# Metabotropic glutamate receptor 7 (Grm7), Mus musculus

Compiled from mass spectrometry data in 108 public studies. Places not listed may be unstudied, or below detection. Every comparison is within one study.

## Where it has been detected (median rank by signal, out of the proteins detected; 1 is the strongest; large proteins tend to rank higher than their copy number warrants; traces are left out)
• cultured hippocampal neurons [rank 1400 of 4400 (1 study)]
• dentate gyrus [rank 1700 of 4700 (1 study)]
• hippocampus [rank 1800 of 4500 (35 studies, middle half 1600 to 2400)]
• cerebral cortex [rank 2300 of 6500 (10 studies, middle half 1600 to 2500)]
• prefrontal cortex [rank 2200 of 5600 (4 studies, 1700 to 2600)]
• thalamus [rank 2800 of 8800 (1 study)]
• striatum [rank 2400 of 6500 (5 studies, 1400 to 3100)]
• brain [rank 2300 of 5900 (30 studies, middle half 1900 to 2900)]
• cortical neurons [rank 2900 of 8600 (1 study)]
• medial prefrontal cortex [rank 1600 of 2400 (1 study)]
• mixed forebrain culture [rank 2000 of 3300 (1 study)]
• hippocampal neurons [rank 3000 of 7300 (2 studies, 2400 to 3700)]
• ventral tegmental area [rank 2200 of 3200 (1 study)]
• hypothalamus [rank 3200 of 6300 (5 studies, 2000 to 3600)]
• cortex [rank 3300 of 5400 (2 studies, 2300 to 4200)]
• retina [rank 4000 of 7300 (3 studies, 3800 to 4900)]
• primary neurons [rank 4700 of 9200 (1 study)]
• kidney [rank 4700 of 8200 (2 studies, 3700 to 5800)]
• neural retina [rank 4200 of 6200 (2 studies, 3400 to 4900)]

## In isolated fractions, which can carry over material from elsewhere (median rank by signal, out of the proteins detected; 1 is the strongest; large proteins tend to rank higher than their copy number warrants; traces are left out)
• forebrain, integral membranes [rank 450 of 1900 (1 study)]
• brain, membranes [rank 690 of 4300 (2 studies, 590 to 780)]
• cerebral cortex, synaptoneurosomes [rank 1100 of 8600 (1 study)]
• brain, synaptoneurosomes [rank 1000 of 4300 (1 study)]
• cerebral cortex, synaptosomes [rank 1200 of 4800 (1 study)]
• hippocampus, synaptosomes [rank 1300 of 5000 (3 studies, 1100 to 1800)]

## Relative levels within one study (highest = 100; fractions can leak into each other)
• brain 100, liver 25, kidney 23
• cerebral cortex 100, hippocampus 93, cerebellum 38
• brain 100, liver 20, kidney 20
• dorsal spinal cord 100, dorsal root ganglion 24
• hippocampus 100, septum 83, frontal cortex 76, tectum 66, down to cerebellum 16

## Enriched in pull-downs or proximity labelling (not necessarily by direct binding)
• streptavidin pull-downs from brainstem of adult mice; TH-Cre;Rosa26-TurboID biotinylated-protein pull-down vs wild-type without TurboID: 2.2x (n=3)
• primary hippocampal neurons from wild-type neonatal mice cultured to DIV12, biotinylated by antibody-guided proximity labeling; anti-IgLON5 antibody-induced IgLON5 cluster proximity labeling vs control IgG labeling: 2.8x (n=4)

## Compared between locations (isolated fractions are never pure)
• Mus musculus; brain capillary fraction vs whole brain lysate: quantified only in whole brain (n=4)
• Mus musculus synaptic membranes; cerebellum vs hippocampus, males: 8.5x lower (n=4)
• Mus musculus; cerebellum vs frontal cortex: 4.4x lower (n=8)
• Mus musculus; dorsal spinal cord vs dorsal root ganglia: 4.3x higher (n=6)
• Mus musculus; hippocampus vs cerebral cortex: 1.6x higher (n=16)
• Mus musculus; kidney vs brain: 4.5x lower (n=2)
• Mus musculus; kidney vs brain: 5.1x lower (n=2)
• Mus musculus; liver vs brain: 3.9x lower (n=2)
• Mus musculus; liver vs brain: 5x lower (n=2)